== Bpifa1 (BPI fold-containing family A member 1), Mus musculus [P97361] ==

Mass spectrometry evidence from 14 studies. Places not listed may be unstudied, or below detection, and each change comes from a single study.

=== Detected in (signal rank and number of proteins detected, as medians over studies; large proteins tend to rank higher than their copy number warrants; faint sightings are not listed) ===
- saliva: rank 87 of 2700 (1 study)
- bronchoalveolar lavage fluid: rank 360 of 690 (4 studies, 30 to 730)
- trachea: rank 520 of 1300 (1 study)
- alveolar macrophages: rank 1800 of 4000 (1 study)
- lung: rank 3200 of 8200 (6 studies, 2200 to 5700)

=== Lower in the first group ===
- carbon black (162 µg, day 3) vs vehicle control, in bronchoalveolar lavage fluid of mice after intratracheal instillation: 3.8-fold (n=3)
- Adh5 knockout vs wild type, both bleomycin-treated, in lung of adult C57BL/6J mice: 1.6-fold (n=3)